Title: alpha-Ketoglutaramate

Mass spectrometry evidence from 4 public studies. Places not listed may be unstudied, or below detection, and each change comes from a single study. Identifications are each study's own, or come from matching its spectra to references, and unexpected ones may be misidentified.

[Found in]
- blood plasma (Mus musculus)  2 studies
- blood plasma (Homo sapiens)  1 study
- blood serum (Homo sapiens)  1 study
- blood serum (Homo sapiens with Plasmodium falciparum)  1 study
- feces (Mus musculus)  1 study
- hippocampus (Rattus norvegicus)  1 study